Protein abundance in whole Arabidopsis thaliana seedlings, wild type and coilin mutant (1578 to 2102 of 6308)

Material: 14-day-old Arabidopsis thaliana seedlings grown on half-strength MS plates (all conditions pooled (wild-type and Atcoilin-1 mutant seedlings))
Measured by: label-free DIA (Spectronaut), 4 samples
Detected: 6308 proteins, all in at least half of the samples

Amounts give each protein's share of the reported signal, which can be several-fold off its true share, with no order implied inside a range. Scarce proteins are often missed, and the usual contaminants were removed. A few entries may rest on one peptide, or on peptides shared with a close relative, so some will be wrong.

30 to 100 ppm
AAE5 (Probable acyl-activating enzyme 5, peroxisomal); AAO (L-ascorbate oxidase); ABCC2 (ABC transporter D family member 2, chloroplastic); ABCF1 (ABC transporter F family member 1); ABCI8 (Iron-sulfur cluster assembly SufBD family protein ABCI8, chloroplastic); ABH1 (Nuclear cap-binding protein subunit 1); ACLB-2 (ATP-citrate synthase beta chain protein 2); AGAL1 (Alpha-galactosidase 1); AGD3 (ADP-ribosylation factor GTPase-activating protein AGD3); AGD9 (Probable ADP-ribosylation factor GTPase-activating protein AGD9); AGO4 (Protein argonaute 4); AHA2 (ATPase 2, plasma membrane-type); AIP1-2 (Actin-interacting protein 1-2); AIR12 (Auxin-induced in root cultures protein 12); AKR4C10 (Aldo-keto reductase family 4 member C10); AKR4C8 (Aldo-keto reductase family 4 member C8).
AL4 (PHD finger protein ALFIN-LIKE 4); ALPHA-ADR (AP-2 complex subunit alpha-1); ALY2 (THO complex subunit 4B); AP1M2 (AP-1 complex subunit mu-2); APF2 (Aspartyl protease family protein 2); APK1 (Adenylyl-sulfate kinase 1, chloroplastic); APP1 (Aminopeptidase P1); APP2 (Aminopeptidase P2); ARA1 (L-arabinokinase); ARD3 (Acireductone dioxygenase 3); ARP4 (Actin-related protein 4); ASA1 (Anthranilate synthase alpha subunit 1, chloroplastic); ASA2 (Anthranilate synthase alpha subunit 2, chloroplastic); ASD1 (Alpha-L-arabinofuranosidase 1); At1g01170 ((thale cress) hypothetical protein); At1g06550 (3-hydroxyisobutyryl-CoA hydrolase-like protein 5).
At1g07040 (2-oxoadipate dioxygenase/decarboxylase, chloroplastic); At1g07750 (AT1G07750 protein); At1g09490 (NAD-dependent epimerase/dehydratase domain-containing protein); At1g10350 (J domain-containing protein); At1g11930 (Pyridoxal phosphate homeostasis protein); At1g13930 (Nodulin-related protein 2); At1g19130 (RmlC-like jelly roll fold protein); At1g21065 (Uncharacterized protein At1g21065); At1g21350 (At1g21350); At1g22410 (Phospho-2-dehydro-3-deoxyheptonate aldolase); At1g23100 (Protein groES); At1g23130 (At1g23130/T26J12_10); At1g24050 (At1g24050/T23E23_11); At1g29370 (GBF-interacting protein 1 N-terminal domain-containing protein); At1g29850 (Uncharacterized protein); At1g30700 (Berberine bridge enzyme-like 8).
At1g33040 (Nascent polypeptide-associated complex subunit alpha-like protein 5); At1g33810 (Uncharacterized protein); At1g36280 (Adenylosuccinate lyase); AT1G36390.1; At1g41830 (AT1G41830 protein); At1g50450 (Saccharopine dehydrogenase NADP binding domain-containing protein); At1g51650 (ATP synthase subunit epsilon, mitochondrial); At1g52670 ((thale cress) hypothetical protein); At1g52730 (Serine-threonine kinase receptor-associated protein); At1g56580 ((thale cress) hypothetical protein); At1g56700 (Peptidase C15, pyroglutamyl peptidase I-like protein); At1g59600 (ZCW7); At1g60420 (Probable nucleoredoxin 1); At1g63610 (Uncharacterized protein); AT1G74730.1; AT1G74910.1.
At1g76140 (Prolyl endopeptidase); At1g76810 (Translation initiation factor IF-2 like protein); At1g77122 (At1g77122); At1g78150 ((thale cress) hypothetical protein); At1g78820 (EP1-like glycoprotein 1); At1g79720 ((thale cress) hypothetical protein); At2g01755 (DUF7734 domain-containing protein); At2g02050 (NADH dehydrogenase [ubiquinone] 1 beta subcomplex subunit 7); AT2G04039.1; At2g04690 (Pyridoxamine 5'-phosphate oxidase family protein); At2g05790 (glucan endo-1,3-beta-D-glucosidase); At2g05830 (Methylthioribose-1-phosphate isomerase); At2g15300 (Leucine-rich repeat protein kinase family protein); At2g20690 (Riboflavin synthase); At2g21260 (NAD(P)-linked oxidoreductase superfamily protein); At2g21390 (Coatomer subunit alpha-2).
At2g22230 (3-hydroxyacyl-[acyl-carrier-protein] dehydratase); AT2G23670.1; At2g23820 (5'-deoxynucleotidase); At2g29340 (Tropinone reductase homolog At2g29340); At2g30170 (Probable protein phosphatase 2C 26); At2g30695 (peptidylprolyl isomerase); At2g30930 (Expressed protein); At2g33255 (Haloacid dehalogenase-like hydrolase domain-containing protein At2g33255); At2g33410 (RRM domain-containing protein); At2g34040 (Apoptosis inhibitory protein 5 (API5)); AT2G34430.1; At2g35010 (Thioredoxin O1, mitochondrial); At2g35830 (AT2G35830 protein); At2g36580 (Pyruvate kinase); At2g37020 (Translin family protein); At2g37500 (Arginine biosynthesis bifunctional protein ArgJ, chloroplastic).
At2g38810 (Probable histone H2A variant 2); At2g40600 (Appr-1-p processing enzyme family protein); At2g41040 (Uncharacterized methyltransferase At2g41040, chloroplastic); At2g44640 (Expressed protein); At3g03980 (NADPH-dependent aldehyde reductase-like protein, chloroplastic); At3g05625 (At3g05625); At3g08840 (D-alanine-D-alanine ligase family); At3g09350 (Fes1A); At3g09580 ((thale cress) hypothetical protein); At3g12050 (Uncharacterized protein At3g12050); At3g12260 (NADH dehydrogenase [ubiquinone] 1 alpha subcomplex subunit 6); At3g16230 (AT3G16230 protein); At3g17940 (Aldose 1-epimerase); At3g18860 (Transducin family protein / WD-40 repeat family protein); At3g20790 (NAD(P)-binding Rossmann-fold superfamily protein); AT3G23570.1.
At3g24490 (Uncharacterized protein At3g24490); At3g25545 (AT3g25550/MWL2_17); At3g26720 (Alpha-mannosidase At3g26720); At3g29075 (Glycine-rich protein); At3g29185 (Uncharacterized protein At3g29185); At3g47000 (Glycosyl hydrolase family protein); At3g47560 (Alpha/beta-Hydrolases superfamily protein); AT3G52500.1; At3g53180 (Nodulin / glutamate-ammonia ligase-like protein); At3g53560 (Uncharacterized protein); At3g54440 (beta-galactosidase); At3g57890 (TBCC domain-containing protein 1); At3g59020 (Importin beta-like SAD2 homolog); At3g59840 (Allyl alcohol dehydrogenase-like protein); AT3G59870.1; At3g60340 (Palmitoyl-protein thioesterase 1).
At3g61260 (Uncharacterized protein At3g61260); AT3G61820.1; At3g62110 (AT3g62110); AT4G00860.1; At4g01870 (TolB protein-like protein); At4g04320 (Malonyl-CoA decarboxylase family protein); AT4G10750.1; At4g11175 (Translation initiation factor IF-1, chloroplastic); At4g13360 (3-hydroxyisobutyryl-CoA hydrolase-like protein 3, mitochondrial); At4g13780 (Methionine--tRNA ligase, cytoplasmic); At4g15610 (CASP-like protein 1D1); AT4G16060.1; AT4G16450.1; At4g17830 (Acetylornithine deacetylase); At4g18440 (Adenylosuccinate lyase); AT4G20760.1.
At4g20830 (Berberine bridge enzyme-like 19); AT4G21445.1; AT4G22010.1; At4g22485 (Bifunctional inhibitor/lipid-transfer protein/seed storage 2S albumin superfamily protein); At4g25900 (glucose-6-phosphate 1-epimerase); At4g26870 (Aspartate--tRNA ligase 1, cytoplasmic); At4g27585 (Band 7 domain-containing protein); At4g28706 (PfkB-like carbohydrate kinase family protein); At4g28940 (Phosphorylase superfamily protein); At4g29590 (S-adenosyl-L-methionine-dependent methyltransferases superfamily protein); At4g30310 (FGGY carbohydrate kinase domain-containing protein); At4g30330 (Small nuclear ribonucleoprotein E); At4g32590 (2Fe-2S ferredoxin-type domain-containing protein); At4g35360 (Pantothenate kinase); At4g37550 (Acetamidase/Formamidase family protein); At5g01650 (Tautomerase/MIF superfamily protein).
AT5G05790.1; At5g07340 (Calnexin homolog 2); AT5G08060.1; At5g15610 (Uncharacterized protein At5g15610); AT5G16280.1; At5g16450 (Putative 4-hydroxy-4-methyl-2-oxoglutarate aldolase 2); At5g21060 (Homoserine dehydrogenase); At5g22620 (Probable 2-carboxy-D-arabinitol-1-phosphatase); At5g23830 (MD-2-related lipid-recognition domain-containing protein); At5g24165 ((thale cress) hypothetical protein); At5g27390 (PsbP C-terminal domain-containing protein); At5g27450 (Mevalonate kinase); At5g27670 (Probable histone H2A.5); At5g35970 (AT5G35970 protein); AT5G38530.1; AT5G41970.1.
AT5G42070.1; At5g42850 (Thioredoxin-like protein Clot); At5g44320 (Eukaryotic translation initiation factor 3 subunit D); At5g44720 ((thale cress) hypothetical protein); AT5G46020.1; At5g48480 (Uncharacterized protein At5g48480); At5g48960 (HAD-superfamily hydrolase, subfamily IG, 5'-nucleotidase); At5g52960 ((thale cress) hypothetical protein); At5g53140 (Probable protein phosphatase 2C 76); At5g53850 (Probable bifunctional methylthioribulose-1-phosphate dehydratase/enolase-phosphatase E1); At5g54750 (Trafficking protein particle complex subunit); At5g57040 (VOC domain-containing protein); At5g57330 (glucose-6-phosphate 1-epimerase); At5g58490 (NAD-dependent epimerase/dehydratase domain-containing protein); At5g58770 (Dehydrodolichyl diphosphate synthase 2); At5g59870 (Probable histone H2A.7).
AT5G63620.1; At5g64130 ((thale cress) hypothetical protein); At5g65750 (2-oxoglutarate dehydrogenase, E1 component); At5g66420 (AT5g66420/K1F13_7); At5g66720 (Probable protein phosphatase 2C 80); AT5G66920.1; ATP4 (ATP synthase protein MI25); ATS3A (Embryo-specific protein ATS3A); ATTI6 (Defensin-like protein 197); AXS1 (UDP-D-apiose/UDP-D-xylose synthase 1); BAG7 (BAG family molecular chaperone regulator 7); BCAT5 (Branched-chain-amino-acid aminotransferase 5, chloroplastic); BGLU26 (Beta-glucosidase 26, peroxisomal); BIG5 (Brefeldin A-inhibited guanine nucleotide-exchange protein 5); BOB1 (Protein BOBBER 1); BOLA4 (Protein BOLA4, chloroplastic/mitochondrial).
BRR2A (DExH-box ATP-dependent RNA helicase DExH12); BSL2 (Serine/threonine-protein phosphatase BSL2); CAD5 (Cinnamyl alcohol dehydrogenase 5); CAND1 (Cullin-associated NEDD8-dissociated protein 1); CAT1 (Catalase-1); CATHB2 (Cathepsin B-like protease 2); CCaP2 (Cytosolic calcium-binding protein 2); CCD1 (Carotenoid 9,10(9',10')-cleavage dioxygenase 1); CDA1 (Cytidine deaminase 1); CER2 (Protein ECERIFERUM 2); CHI-B (Basic endochitinase B); CHI3 (Probable chalcone--flavanone isomerase 3); CHL (Chloroplastic lipocalin); CHY1 (3-hydroxyisobutyryl-CoA hydrolase 1); CINV1 (Alkaline/neutral invertase CINV1); CITRX (Thioredoxin-like protein CITRX, chloroplastic).
CLO (110 kDa U5 small nuclear ribonucleoprotein component CLO); CLPP2 (ATP-dependent Clp protease proteolytic subunit 2, mitochondrial); CML12 (Calmodulin-like protein 12); CML14 (Probable calcium-binding protein CML14); COR15A (Protein COLD-REGULATED 15A, chloroplastic); COX2 (Cytochrome c oxidase subunit 2); COX6B-1 (Cytochrome c oxidase subunit 6b-1); CPA (N-carbamoylputrescine amidase); CPFTSY (Cell division protein FtsY homolog, chloroplastic); CPK11 (Calcium-dependent protein kinase 11); CPN60B3 (Chaperonin 60 subunit beta 3, chloroplastic); CRK9 (Putative cysteine-rich receptor-like protein kinase 9); CRR41 (Protein CHLORORESPIRATORY REDUCTION 41, chloroplastic); CRR6 (Protein CHLORORESPIRATORY REDUCTION 6, chloroplastic); CSN3 (COP9 signalosome complex subunit 3); CSN4 (COP9 signalosome complex subunit 4).
CSY2 (Citrate synthase 2, peroxisomal); CTPA2 (Carboxyl-terminal-processing peptidase 2, chloroplastic); CXE5 (Probable carboxylesterase 5); CYC1-1 (Cytochrome c1 1, heme protein, mitochondrial); CYCLASE2 (Cyclase-like protein 2); CYP97A3 (Protein LUTEIN DEFICIENT 5, chloroplastic); CYS4 (Cysteine proteinase inhibitor 4); CYSD1 (Bifunctional L-3-cyanoalanine synthase/cysteine synthase D1); CYTB5-E (Cytochrome b5 isoform E); DCP5 (Protein decapping 5); DDB1A (DNA damage-binding protein 1a); DEGP5 (Protease Do-like 5, chloroplastic); DHDPS2 (4-hydroxy-tetrahydrodipicolinate synthase 2, chloroplastic); DIT1 (Dicarboxylate transporter 1, chloroplastic); DJ1D (Protein DJ-1 homolog D); DJA6 (Chaperone protein dnaJ A6, chloroplastic).
DPE1 (4-alpha-glucanotransferase DPE1, chloroplastic/amyloplastic); DRM1 (Dormancy-associated protein 1); DRP1A (Phragmoplastin DRP1A); DRP3B (Dynamin-related protein 3B); DRT102 (DNA damage-repair/toleration protein DRT102); E1-BETA-2 (Pyruvate dehydrogenase E1 component subunit beta-3, chloroplastic); EBM (Mannosylglycoprotein endo-beta-mannosidase); ECR1 (NEDD8-activating enzyme E1 catalytic subunit); EIF(ISO)4E (Eukaryotic translation initiation factor isoform 4E); ELF5A-3 (Eukaryotic translation initiation factor 5A-3); ENODL15 (Early nodulin-like protein 15); ENODL17 (Early nodulin-like protein 17); ENODL19 (Early nodulin-like protein 19); EXLA1 (Expansin-like A1); FAD-OXR (Berberine bridge enzyme-like 22); FD3 (Ferredoxin-3, chloroplastic).
FKBP15-1 (Peptidyl-prolyl cis-trans isomerase FKBP15-1); FKBP16-1 (Peptidyl-prolyl cis-trans isomerase FKBP16-1, chloroplastic); FKBP18 (Peptidyl-prolyl cis-trans isomerase FKBP18, chloroplastic); FLR1 (Leucine-rich repeat protein FLOR 1); FMT (Clustered mitochondria protein); FOLD4 (Bifunctional protein FolD 4, chloroplastic); FPS1 (Farnesyl pyrophosphate synthase 1, mitochondrial); FPS2 (Farnesyl pyrophosphate synthase 2); FRO1 (NADH dehydrogenase [ubiquinone] iron-sulfur protein 4, mitochondrial); FSD2 (Superoxide dismutase [Fe] 2, chloroplastic); FSD3 (Superoxide dismutase [Fe] 3, chloroplastic); FTRA1 (Ferredoxin-thioredoxin reductase subunit A1, chloroplastic); FTSH1 (ATP-dependent zinc metalloprotease FTSH 1, chloroplastic); FTSZ2-2 (Cell division protein FtsZ homolog 2-2, chloroplastic); GAMMACA2 (Gamma carbonic anhydrase 2, mitochondrial); GAMMACAL1 (Gamma carbonic anhydrase-like 1, mitochondrial).
GASA1 (Gibberellin-regulated protein 1); GDPD5 (Glycerophosphodiester phosphodiesterase GDPD5); GER2 (Putative GDP-L-fucose synthase 2); GET3B (ATPase GET3B); GGH2 (Gamma-glutamyl hydrolase 2); GGR (Heterodimeric geranylgeranyl pyrophosphate synthase small subunit, chloroplastic); GLCNAC1PUT1 (UDP-N-acetylglucosamine diphosphorylase 1); GLN1-3 (Glutamine synthetase cytosolic isozyme 1-3); GNAT7 (GCN5-related N-acetyltransferase 7, chloroplastic); GNAT8 (GCN5-related N-acetyltransferase 8); GRXS14 (Monothiol glutaredoxin-S14, chloroplastic); GSTT1 (Glutathione S-transferase T1); GSTU24 (Glutathione S-transferase U24); GSTU25 (Glutathione S-transferase U25); GSTU8 (Glutathione S-transferase U8); GSTZ1 (Glutathione S-transferase Z1).
HAT (Zinc finger BED domain-containing protein DAYSLEEPER); HDT3 (Histone deacetylase HDT3); HMGB3 (High mobility group B protein 3); HMGS (Hydroxymethylglutaryl-CoA synthase); HOP1 (Hsp70-Hsp90 organizing protein 1); HOZ (Non-canonical heme oxygenase HOZ, chloroplastic); HTR2 (Histone H3.1); HTR4 (Histone H3.3); IDH2 (Isocitrate dehydrogenase [NAD] regulatory subunit 2, mitochondrial); IGMT5 (Indole glucosinolate O-methyltransferase 5); IMPA4 (Importin subunit alpha-4); IPMS1 (2-isopropylmalate synthase 1, chloroplastic); ISA3 (Isoamylase 3, chloroplastic); ISPE (4-diphosphocytidyl-2-C-methyl-D-erythritol kinase, chloroplastic); KAS2 (3-oxoacyl-[acyl-carrier-protein] synthase II, chloroplastic); KIN1 (Stress-induced protein KIN1).
KIN14A (Kinesin-like protein KIN-14A); KING1 (SNF1-related protein kinase regulatory subunit gamma-1); LKHA4 (Leucine aminopeptidase); LOX1 (Linoleate 9S-lipoxygenase 1); LSF1 (Phosphoglucan phosphatase LSF1, chloroplastic); LSF2 (Phosphoglucan phosphatase LSF2, chloroplastic); LSM3A (Sm-like protein LSM3A); LSMT-L ([Fructose-bisphosphate aldolase]-lysine N-methyltransferase, chloroplastic); LTP5 (Non-specific lipid-transfer protein 5); MAGO (Protein mago nashi homolog); MDH2 (Malate dehydrogenase 2, cytoplasmic); MEE14 (CCG-binding protein 1); MENB (1,4-dihydroxy-2-naphthoyl-CoA synthase, peroxisomal); MFP2 (Peroxisomal fatty acid beta-oxidation multifunctional protein MFP2); Mge2 (GrpE protein homolog 2, mitochondrial); MIND1 (Septum site-determining protein minD homolog, chloroplastic).
MORF5 (Multiple organellar RNA editing factor 5, chloroplastic/mitochondrial); MPC1 (Mitochondrial pyruvate carrier 1); MPH1 (Protein MAINTENANCE OF PSII UNDER HIGH LIGHT 1); MSI4 (WD-40 repeat-containing protein MSI4); MSRA3 (Peptide methionine sulfoxide reductase A3); MSRB1 (Peptide methionine sulfoxide reductase B1, chloroplastic); MSRB5 (Peptide methionine sulfoxide reductase B5); MTN1 (5'-methylthioadenosine nucleosidase); NADK2 (NAD kinase 2, chloroplastic); NAP1;3 (Nucleosome assembly protein 1;3); ndhK (NAD(P)H-quinone oxidoreductase subunit K, chloroplastic); ndhU (NAD(P)H-quinone oxidoreductase subunit U, chloroplastic); NFYB2 (Nuclear transcription factor Y subunit B-2); NIFS1 (Cysteine desulfurase, mitochondrial); NIT2 (Nitrilase 2); NIT3 (Nitrilase 3).
NMT1 (Glycylpeptide N-tetradecanoyltransferase 1); NRP2 (NAP1-related protein 2); NUDT7 (Nudix hydrolase 7); NUP62 (Nuclear pore complex protein NUP62); OBE4 (Protein OBERON 4); OEP161 (Outer envelope pore protein 16-1, chloroplastic); OPR3 (12-oxophytodienoate reductase 3); OSCA3.1 (Hyperosmolality-gated Ca2+ permeable channel 3.1); OST1A (Dolichyl-diphosphooligosaccharide--protein glycosyltransferase subunit 1A); OTU2 (OVARIAN TUMOR DOMAIN-containing deubiquitinating enzyme 2); OVA1 (Methionine--tRNA ligase, chloroplastic/mitochondrial); OVA5 (Lysine--tRNA ligase, chloroplastic/mitochondrial); OVA9 (Glutamine--tRNA ligase, cytoplasmic); P67 (Pentatricopeptide repeat-containing protein At4g16390, chloroplastic); PAE11 (Pectin acetylesterase 11); PAL4 (Phenylalanine ammonia-lyase 4).
PAPP5 (Serine/threonine-protein phosphatase 5); PAT1 (Anthranilate phosphoribosyltransferase, chloroplastic); PATL3 (Patellin-3); PCNA2 (Proliferating cell nuclear antigen 2); PCS1 (Glutathione gamma-glutamylcysteinyltransferase 1); PDC1 (Pyruvate decarboxylase 1); PDC2 (Pyruvate decarboxylase 2); PDF1A (Peptide deformylase 1A, chloroplastic/mitochondrial); PDIL1-3 (Protein disulfide isomerase-like 1-3); PER27 (Peroxidase 27); PER30 (Peroxidase 30); PER31 (Peroxidase 31); PER37 (Peroxidase 37); PER39 (Peroxidase 39); PER57 (Peroxidase 57); PETE (Plastocyanin minor isoform, chloroplastic).
PEX11D (Peroxisomal membrane protein 11D); PFK5 (ATP-dependent 6-phosphofructokinase 5, chloroplastic); PGIP1 (Polygalacturonase inhibitor 1); PGRL1A (PGR5-like protein 1A, chloroplastic); PHOS34 (Universal stress protein PHOS34); PHOT1 (Phototropin-1); PHOT2 (Phototropin-2); PIP2-2 (Aquaporin PIP2-2); PIP2-7 (Aquaporin PIP2-7); PIRL8 (Plant intracellular Ras-group-related LRR protein 8); PIRL9 (Plant intracellular Ras-group-related LRR protein 9); PMDH1 (Malate dehydrogenase 1, peroxisomal); PMI1 (Protein PLASTID MOVEMENT IMPAIRED 1); PNSL2 (Photosynthetic NDH subunit of lumenal location 2, chloroplastic); PNSL4 (Photosynthetic NDH subunit of lumenal location 4, chloroplastic); PP2A1 (Serine/threonine-protein phosphatase PP2A-1 catalytic subunit).
PPA4 (Soluble inorganic pyrophosphatase 4); PPC3-1.2 (Probable protein phosphatase 2C 20); PRF3 (Profilin-3); PRFB1 (Peptide chain release factor PrfB1, chloroplastic); PROC1 (Pyrroline-5-carboxylate reductase); PRP19B (Pre-mRNA-processing factor 19 homolog 2); PRP39-1 (Pre-mRNA-processing factor 39-1); PRP8A (Pre-mRNA-processing-splicing factor 8A); PSB27-2 (Photosystem II D1 precursor processing protein PSB27-H2, chloroplastic); PSP (Phosphoserine phosphatase, chloroplastic); PTAC12 (Protein PLASTID TRANSCRIPTIONALLY ACTIVE 12, chloroplastic); PU1 (Pullulanase 1, chloroplastic); PXM16 (Insulin-degrading enzyme-like 1, peroxisomal); PYD3 (Beta-ureidopropionase); PYL1 (Abscisic acid receptor PYL1); PYR1 (Abscisic acid receptor PYR1).
RABA1B (Ras-related protein RABA1b); RABB1C (Ras-related protein RABB1c); RABD2C (Ras-related protein RABD2c); RABG3F (Ras-related protein RABG3f); RABH1B (Ras-related protein RABH1b); RAD23D (Ubiquitin receptor RAD23d); RANBP1B (Ran-binding protein 1 homolog b); RBP45A (Polyadenylate-binding protein RBP45A); RBSK (Ribokinase); RD19C (Probable cysteine protease RD19C); RER4 (Protein RETICULATA-RELATED 4, chloroplastic); RGGA (RGG repeats nuclear RNA binding protein A); RGGB (RGG repeats nuclear RNA binding protein B); RH11 (DEAD-box ATP-dependent RNA helicase 11); RH27 (DEAD-box ATP-dependent RNA helicase 27); RH6 (DEAD-box ATP-dependent RNA helicase 6).
RHM2 (Trifunctional UDP-glucose 4,6-dehydratase/UDP-4-keto-6-deoxy-D-glucose 3,5-epimerase/UDP-4-keto-L-rhamnose-reductase RHM2); RIBA1 (Bifunctional riboflavin biosynthesis protein RIBA 1, chloroplastic); RIBA2 (Monofunctional riboflavin biosynthesis protein RIBA 2, chloroplastic); ROSY1 (MD-2-related lipid-recognition protein ROSY1); RP1 (Pyruvate, phosphate dikinase regulatory protein 1, chloroplastic); RPL10C (Large ribosomal subunit protein uL16x); RPL12B (Large ribosomal subunit protein uL11y); RPL18AC (Large ribosomal subunit protein eL20x); RPL26B (Large ribosomal subunit protein uL24y); RPL28A (Large ribosomal subunit protein eL28z); RPL28C (Large ribosomal subunit protein eL28y); RPL34B (Large ribosomal subunit protein eL34y); RPL35 (Large ribosomal subunit protein bL35c); RPL35A (Large ribosomal subunit protein uL29z); RPL35B (Large ribosomal subunit protein uL29y); RPL36A (Large ribosomal subunit protein eL36z).
RPL36C (Large ribosomal subunit protein eL36x); RPL7D (Large ribosomal subunit protein uL30w); RPN9A (26S proteasome non-ATPase regulatory subunit 13 homolog A); RPP0C (Large ribosomal subunit protein uL10x); RPP1A (Large ribosomal subunit protein P1w); RPS15AD (Small ribosomal subunit protein uS8x); RPS20 (Small ribosomal subunit protein bS20c); RPS21C (Small ribosomal subunit protein eS21y); RPS29A (Small ribosomal subunit protein uS14z/uS14y/uS14x); RPS3C (Small ribosomal subunit protein uS3x); RPT5A (26S proteasome regulatory subunit 6A homolog A); RSZ22 (Serine/arginine-rich splicing factor RSZ22); RUB1/RUB2 (Ubiquitin-NEDD8-like protein RUB1); S-ACP-DES5 (Stearoyl-[acyl-carrier-protein] 9-desaturase 5, chloroplastic); SAHH2 (Adenosylhomocysteinase 2); SC35 (Serine/arginine-rich splicing factor SC35).
SCL30A (Serine/arginine-rich SC35-like splicing factor SCL30A); SCPL26 (Serine carboxypeptidase-like 26); SCPL8 (Serine carboxypeptidase-like 8); SDH2-1 (Succinate dehydrogenase [ubiquinone] iron-sulfur subunit 1, mitochondrial); SDR4 (Short-chain dehydrogenase reductase 4); SDRA (Short-chain dehydrogenase/reductase SDRA); SEC13B (Protein transport protein SEC13 homolog B); SEC23F (Protein transport protein SEC23 F); SEC24A (Protein transport protein SEC24 A); SEOB (Protein SIEVE ELEMENT OCCLUSION B); SGT1B (Protein SGT1 homolog B); SKL2 (Probable inactive shikimate kinase like 2, chloroplastic); SMU1 (Suppressor of mec-8 and unc-52 protein homolog 1); SOT18 (Cytosolic sulfotransferase 18); SPP (Stromal processing peptidase, chloroplastic); SPP2 (Probable sucrose-phosphatase 2).
SPS2 (Probable sucrose-phosphate synthase 2); SR34 (Serine/arginine-rich-splicing factor SR34); SRC2 (Protein SRC2 homolog); SS3 (Starch synthase 3, chloroplastic/amyloplastic); SSU3 (3-isopropylmalate dehydratase small subunit 3); SVR3 (Putative elongation factor TypA-like SVR3, chloroplastic); SYCO (Cysteine--tRNA ligase, chloroplastic/mitochondrial); TGG4 (Myrosinase 4); THIC (Phosphomethylpyrimidine synthase, chloroplastic); TIC40 (Protein TIC 40, chloroplastic); TIC55 (Protein TIC 55, chloroplastic); TIC62 (Protein TIC 62, chloroplastic); TIF3D1 (Eukaryotic translation initiation factor 3 subunit D); TIF4A-2 (Eukaryotic initiation factor 4A-2); TNO1 (Trans-Golgi network-localized SYP41-interacting protein 1); TOC75-3 (Protein TOC75-3, chloroplastic).
TOL1 (TOM1-like protein 1); TPS7 (Probable alpha,alpha-trehalose-phosphate synthase [UDP-forming] 7); U2A' (U2 small nuclear ribonucleoprotein A'); UGD4 (UDP-glucose 6-dehydrogenase 4); UGT71B1 (UDP-glycosyltransferase 71B1); UGT71C4 (Flavonol 3-O-glucosyltransferase UGT71C4); UGT75B1 (UDP-glycosyltransferase 75B1); UGT78D2 (Flavonol 3-O-glucosyltransferase); UPL1 (E3 ubiquitin-protein ligase UPL1); VCS (Enhancer of mRNA-decapping protein 4); VHA-a2 (V-type proton ATPase subunit a2); VHA-a3 (V-type proton ATPase subunit a3); VHA-d2 (V-type proton ATPase subunit d2); VHA-F (V-type proton ATPase subunit F); VHA-G2 (V-type proton ATPase subunit G2); VLN3 (Villin-3).
VLN4 (Villin-4); VSP2 (Vegetative storage protein 2); VSR4 (Vacuolar-sorting receptor 4); WCRKC1 (Thioredoxin-like 3-1, chloroplastic); WHY1 (Single-stranded DNA-binding protein WHY1, chloroplastic); WHY3 (Single-stranded DNA-binding protein WHY3, chloroplastic); XK1 (D-ribulose kinase); XPO1 (Protein EXPORTIN 1A); XTH17 (Probable xyloglucan endotransglucosylase/hydrolase protein 17); Y14 (RNA-binding protein Y14); ycf3 (Photosystem I assembly protein Ycf3); YMF19 (ATP synthase protein YMF19); ZEP (Zeaxanthin epoxidase, chloroplastic).